USP48, Ubiquitin carboxyl-terminal hydrolase 48 in Bos taurus

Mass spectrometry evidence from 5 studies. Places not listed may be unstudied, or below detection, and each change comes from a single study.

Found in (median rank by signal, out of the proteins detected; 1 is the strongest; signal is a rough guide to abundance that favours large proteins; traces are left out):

- blastocyst — #490 of 2200 (2 studies, 300 to 670)
- arcuate nucleus — #2500 of 4300 (1 study)
- testis — #2600 of 4400 (1 study)

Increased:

- blastocyst vs 8-12 cell stage [pools of 4 in vivo-developed embryos from Holstein donor cows]: quantified only in blastocyst (n=4)